# 1-Methylinosine

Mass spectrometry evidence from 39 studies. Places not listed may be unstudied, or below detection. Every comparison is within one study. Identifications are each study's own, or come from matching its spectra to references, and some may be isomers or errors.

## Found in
- blood plasma (Homo sapiens) | 11 studies
- blood serum (Homo sapiens) | 6 studies
- urine (Homo sapiens) | 5 studies
- blood plasma (Mus musculus) | 3 studies
- blood serum (Mus musculus) | 3 studies
- skeletal muscle (Bos taurus) | 1 study
- blood serum (Homo sapiens with Plasmodium falciparum) | 1 study
- cerebrospinal fluid (Homo sapiens) | 1 study
- cultured cells (Methanococcus maripaludis) | 1 study
- duodenum content (Mus musculus) | 1 study
- kidney (Mus musculus) | 1 study
- feces (Mus musculus) | 1 study
- cecal contents (Mus musculus with Bacteroides thetaiotaomicron with Clostridium sporogenes with Escherichia coli) | 1 study
- cecal contents (Mus musculus with Bacteroides thetaiotaomicron with Clostridium sporogenes with Escherichia coli with Clostridioides difficile) | 1 study
- brain (Mus musculus) | 1 study
- blood plasma (Mus musculus with Plasmodium chabaudi) | 1 study
- cecum (Mus musculus with Escherichia coli) | 1 study
- cecum (Mus musculus) | 1 study
- cultured kidney cells (Mus musculus) | 1 study
- cecal contents (Mus musculus) | 1 study
- colon mucosa (Mus musculus) | 1 study
- mid small intestine contents (Mus musculus) | 1 study
- distal small intestine contents (Mus musculus) | 1 study
- hippocampus (Rattus norvegicus) | 1 study
- blood plasma (Rattus norvegicus) | 1 study
- cultured cells (Thermococcus kodakarensis) | 1 study
- cultured cells (Thermococcus sp. AM4) | 1 study
- feces (microbial community with Homo sapiens) | 1 study

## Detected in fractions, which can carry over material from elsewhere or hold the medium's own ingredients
- cultured cells, mRNA-enriched RNA (Thermococcus sp. AM4) | 1 study

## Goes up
- serum of adult humans with gallstone disease vs serum of adult humans; gallstone disease with Liver-Gallbladder Damp-Heat syndrome vs healthy: 1.6-fold (n=28)
- luminal contents of the cecum of C57BL/6 mice; amoxicillin vs vehicle: 10-fold (n=6)
- luminal contents of the distal small intestine of C57BL/6 mice; amoxicillin vs vehicle: 6.5-fold (n=6)
- luminal contents of the mid small intestine of C57BL/6 mice; amoxicillin vs vehicle: 8.5-fold (n=6)

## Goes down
- plasma of female NZO/HILtJ mice; Plasmodium chabaudi infection vs uninfected: 3.9-fold (n=10)